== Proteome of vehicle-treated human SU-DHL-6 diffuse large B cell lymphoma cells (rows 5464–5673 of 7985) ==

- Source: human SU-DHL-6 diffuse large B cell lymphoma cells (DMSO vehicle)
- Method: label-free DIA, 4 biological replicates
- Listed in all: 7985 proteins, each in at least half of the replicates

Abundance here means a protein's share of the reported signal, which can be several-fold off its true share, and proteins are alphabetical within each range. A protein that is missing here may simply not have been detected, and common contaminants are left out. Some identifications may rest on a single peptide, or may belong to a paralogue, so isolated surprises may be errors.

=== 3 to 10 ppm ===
symbol,protein
ACTN2,Alpha-actinin-2
ADAM22,Disintegrin and metalloproteinase domain-containing protein 22
AGO1,Protein argonaute-1
AHDC1,Transcription factor Gibbin
AIRIM,AFG2-interacting ribosome maturation factor
ALAD,Delta-aminolevulinic acid dehydratase
AMFR,E3 ubiquitin-protein ligase AMFR
APEX2,DNA-(apurinic or apyrimidinic site) endonuclease 2
ASB6,Ankyrin repeat and SOCS box protein 6
ASDURF,ASNSD1 upstream open reading frame protein
ATG9A,Autophagy-related protein 9A
AVL9,Late secretory pathway protein AVL9 homolog
BAP1,Ubiquitin carboxyl-terminal hydrolase BAP1
BBX,HMG box transcription factor BBX
BCL9L,B-cell CLL/lymphoma 9-like protein
BMP2K,BMP-2-inducible protein kinase
BPHL,Serine hydrolase BPHL
BRCA1,Breast cancer type 1 susceptibility protein
C2orf76,UPF0538 protein C2orf76
CABLES2,CDK5 and ABL1 enzyme substrate 2
CACHD1,VWFA and cache domain-containing protein 1
CCDC69,Coiled-coil domain-containing protein 69
CCDC88C,Protein Daple
CENPE,Centromere-associated protein E
CFAP410,Cilia- and flagella-associated protein 410
CIAO3,Cytosolic iron-sulfur assembly component 3
CLCC1,Chloride channel CLIC-like protein 1
CNEP1R1,Nuclear envelope phosphatase-regulatory subunit 1
CNOT4,CCR4-NOT transcription complex subunit 4
COA6,Cytochrome c oxidase assembly factor 6 homolog
COTL1,Coactosin-like protein
CTH,Cystathionine gamma-lyase
DAG1,Dystroglycan 1
DDHD2,Triacylglycerol hydrolase DDHD2
DIPK2A,Divergent protein kinase domain 2A
DNAAF2,Protein kintoun
DNAJC30,"DnaJ homolog subfamily C member 30, mitochondrial"
DOCK9,Dedicator of cytokinesis protein 9
DOK1,Docking protein 1
DPH1,2-(3-amino-3-carboxypropyl)histidine synthase subunit 1
DPP7,Dipeptidyl peptidase 2
ELP5,Elongator complex protein 5
EMB,Embigin
EPC1,Enhancer of polycomb homolog 1
ERCC5,DNA excision repair protein ERCC-5
F8A1,40-kDa huntingtin-associated protein
FAM111B,Serine protease FAM111B
FAM76A,Protein FAM76A
FBXO28,F-box only protein 28
FBXO30,F-box only protein 30
FBXO4,F-box only protein 4
FBXO9,F-box only protein 9
FCGR2A,Low affinity immunoglobulin gamma Fc region receptor II-a
FITM2,Acyl-coenzyme A diphosphatase FITM2
FNBP1L,Formin-binding protein 1-like
FOXP4,Forkhead box protein P4
FUCA1,Tissue alpha-L-fucosidase
GALT,Galactose-1-phosphate uridylyltransferase
GCSAM,Germinal center-associated signaling and motility protein
GET1,Guided entry of tail-anchored proteins factor 1
GK,Glycerol kinase
GLB1,Beta-galactosidase
GLRX5,"Glutaredoxin-related protein 5, mitochondrial"
GNA12,Guanine nucleotide-binding protein subunit alpha-12
GNB1L,Guanine nucleotide-binding protein subunit beta-like protein 1
GOLGA5,Golgin subfamily A member 5
GRAMD1A,Protein Aster-A
GSE1,Genetic suppressor element 1
GSKIP,GSK3B-interacting protein
HBEGF,Proheparin-binding EGF-like growth factor
HMCES,Abasic site processing protein HMCES
HPCAL1,Hippocalcin-like protein 1
HPS5,BLOC-2 complex member HPS5
HROB,Homologous recombination OB-fold protein
HSF2,Heat shock factor protein 2
ICMT,Protein-S-isoprenylcysteine O-methyltransferase
IFIT2,Interferon-induced protein with tetratricopeptide repeats 2
IGLL5,Immunoglobulin lambda-like polypeptide 5
IKBIP,Inhibitor of nuclear factor kappa-B kinase-interacting protein
ITPR3,"Inositol 1,4,5-trisphosphate-gated calcium channel ITPR3"
JUND,Transcription factor JunD
KATNA1,Katanin p60 ATPase-containing subunit A1
KBTBD8,Kelch repeat and BTB domain-containing protein 8
KCTD17,BTB/POZ domain-containing protein KCTD17
KDM3A,Lysine-specific demethylase 3A
KIF3A,Kinesin-like protein KIF3A
KXD1,KxDL motif-containing protein 1
LDLRAD3,Low-density lipoprotein receptor class A domain-containing protein 3
LIPA,Lysosomal acid lipase/cholesteryl ester hydrolase
LIPE,Hormone-sensitive lipase
LRCH3,DISP complex protein LRCH3
LRIF1,Ligand-dependent nuclear receptor-interacting factor 1
LRRC20,Leucine-rich repeat-containing protein 20
LUM,Lumican
MACO1,Macoilin
MAD2L1BP,MAD2L1-binding protein
MASTL,Serine/threonine-protein kinase greatwall
MELK,Maternal embryonic leucine zipper kinase
MIER3,Mesoderm induction early response protein 3
MLX,Max-like protein X
MLXIP,MLX-interacting protein
MOCS2,Molybdopterin synthase catalytic subunit
MRPL35,Large ribosomal subunit protein bL35m
MSH6,DNA mismatch repair protein Msh6
MTG1,Mitochondrial ribosome-associated GTPase 1
MTNAP1,Mitochondrial nucleoid-associated protein 1
MVB12A,Multivesicular body subunit 12A
N4BP1,NEDD4-binding protein 1
NAAA,N-acylethanolamine-hydrolyzing acid amidase
NAB1,NGFI-A-binding protein 1
NAB2,NGFI-A-binding protein 2
NARF,Nuclear prelamin A recognition factor
NBEAL2,Neurobeachin-like protein 2
NDRG4,Protein NDRG4
NDUFAF1,"Complex I intermediate-associated protein 30, mitochondrial"
NEU1,Sialidase-1
NHLRC3,NHL repeat-containing protein 3
NKAP,NF-kappa-B-activating protein
NR2C2,Nuclear receptor subfamily 2 group C member 2
NRBF2,Nuclear receptor-binding factor 2
NSMAF,Protein FAN
NT5C3B,7-methylguanosine phosphate-specific 5'-nucleotidase
PARG,Poly(ADP-ribose) glycohydrolase
PARVG,Gamma-parvin
PBLD,Phenazine biosynthesis-like domain-containing protein
PDSS1,All trans-polyprenyl-diphosphate synthase PDSS1
PEX26,Peroxisome assembly protein 26
PGS1,"CDP-diacylglycerol--glycerol-3-phosphate 3-phosphatidyltransferase, mitochondrial"
PHF19,PHD finger protein 19
PHKA2,"Phosphorylase b kinase regulatory subunit alpha, liver isoform"
POC5,Centrosomal protein POC5
POLE2,DNA polymerase epsilon subunit 2
POMK,Protein O-mannose kinase
PPM1H,Protein phosphatase 1H
PPP1R13L,RelA-associated inhibitor
PPP3R1,Calcineurin subunit B type 1
PROSER1,Proline and serine-rich protein 1
PRRC2B,Protein PRRC2B
PTAR1,Protein prenyltransferase alpha subunit repeat-containing protein 1
PTPMT1,Phosphatidylglycerophosphatase and protein-tyrosine phosphatase 1
PTRH1,Peptidyl-tRNA hydrolase
QSOX1,Sulfhydryl oxidase 1
R3HCC1,R3H and coiled-coil domain-containing protein 1
RAB11A,Ras-related protein Rab-11A
RAI14,Ankycorbin
RARS2,"Probable arginine--tRNA ligase, mitochondrial"
RASA1,Ras GTPase-activating protein 1
RECQL4,ATP-dependent DNA helicase Q4
REEP6,Receptor expression-enhancing protein 6
RELL1,RELT-like protein 1
RILPL2,RILP-like protein 2
RNF138,E3 ubiquitin-protein ligase RNF138
RNF141,RING finger protein 141
RNFT1,E3 ubiquitin-protein ligase RNFT1
RNPC3,RNA-binding region-containing protein 3
RRAGD,Ras-related GTP-binding protein D
SAP30L,Histone deacetylase complex subunit SAP30L
SC5D,Lathosterol oxidase
SCARF1,Scavenger receptor class F member 1
SENP1,Sentrin-specific protease 1
SENP5,Sentrin-specific protease 5
SLC12A9,Solute carrier family 12 member 9
SLC30A5,Proton-coupled zinc antiporter SLC30A5
SLC5A6,Sodium-dependent multivitamin transporter
SLC9A6,Sodium/hydrogen exchanger 6
SP140L,Nuclear body protein SP140-like protein
SPINT1,Kunitz-type protease inhibitor 1
STIM2,Stromal interaction molecule 2
STK11IP,Serine/threonine-protein kinase 11-interacting protein
TACC1,Transforming acidic coiled-coil-containing protein 1
TANGO6,Transport and Golgi organization protein 6 homolog
TARBP2,RISC-loading complex subunit TARBP2
TATDN3,Deoxyribonuclease TATDN3
TBPL1,TATA box-binding protein-like 1
TFDP1,Transcription factor Dp-1
TFE3,Transcription factor E3
THADA,tRNA (32-2'-O)-methyltransferase regulator THADA
TIAM1,Rho guanine nucleotide exchange factor TIAM1
TK2,"Thymidine kinase 2, mitochondrial"
TLR3,Toll-like receptor 3
TNFAIP8L2,Tumor necrosis factor alpha-induced protein 8-like protein 2
TNIP2,TNFAIP3-interacting protein 2
TPST2,Protein-tyrosine sulfotransferase 2
TRADD,Tumor necrosis factor receptor type 1-associated DEATH domain protein
TRAPPC9,Trafficking protein particle complex subunit 9
TRPM7,Transient receptor potential cation channel subfamily M member 7
TSEN54,tRNA-splicing endonuclease subunit Sen54
TSPAN9,Tetraspanin-9
TSR3,18S rRNA aminocarboxypropyltransferase
TUBAL3,Tubulin alpha chain-like 3
UBL7,Ubiquitin-like protein 7
UBR2,E3 ubiquitin-protein ligase UBR2
URI1,Unconventional prefoldin RPB5 interactor 1
USF1,Upstream stimulatory factor 1
USP34,Ubiquitin carboxyl-terminal hydrolase 34
UVRAG,UV radiation resistance-associated gene protein
VHL,von Hippel-Lindau disease tumor suppressor
WDR13,WD repeat-containing protein 13
WDR81,WD repeat-containing protein 81
WDR91,WD repeat-containing protein 91
WIPI1,WD repeat domain phosphoinositide-interacting protein 1
ZCCHC9,Zinc finger CCHC domain-containing protein 9
ZDHHC5,Palmitoyltransferase ZDHHC5
ZFYVE1,Zinc finger FYVE domain-containing protein 1
ZNF121,Zinc finger protein 121
ZNF296,Zinc finger protein 296
ZNF318,Zinc finger protein 318
ZNF644,Zinc finger protein 644
ZNF654,Zinc finger protein 654
ZNF771,Zinc finger protein 771